## Mytilus galloprovincialis MGAL_10B044150 – 3'(2'),5'-bisphosphate nucleotidase 1 [A0A8B6HIA5]

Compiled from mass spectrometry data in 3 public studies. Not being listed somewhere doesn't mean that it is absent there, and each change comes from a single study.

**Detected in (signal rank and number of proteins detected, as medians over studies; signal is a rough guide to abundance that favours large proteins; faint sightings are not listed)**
- gill — no. 690 of 3600 (1 study)
- hemocytes — no. 680 of 1100 (1 study)
- oocytes — no. 1200 of 2700 (1 study)